## tapas – MIP19735p in Drosophila melanogaster

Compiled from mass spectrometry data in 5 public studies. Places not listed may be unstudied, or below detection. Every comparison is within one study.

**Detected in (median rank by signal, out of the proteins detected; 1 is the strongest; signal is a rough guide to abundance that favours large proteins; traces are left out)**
• testis  #2000 of 5700 (1 study)
• larva  #2100 of 5100 (2 studies, 740 to 3400)
• prepupa  #3600 of 6900 (1 study)

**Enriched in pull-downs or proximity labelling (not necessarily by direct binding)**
• Vasa-GFP pull-down vs GFP alone, in anti-GFP pull-downs from ovaries of transgenic Drosophila melanogaster flies: quantified only in Vasa (n=3)
• MIM-Emerald pull-down vs yw control pull-down, in anti-GFP pull-downs from salivary glands of third instar Drosophila melanogaster larvae: 4-fold (n=4)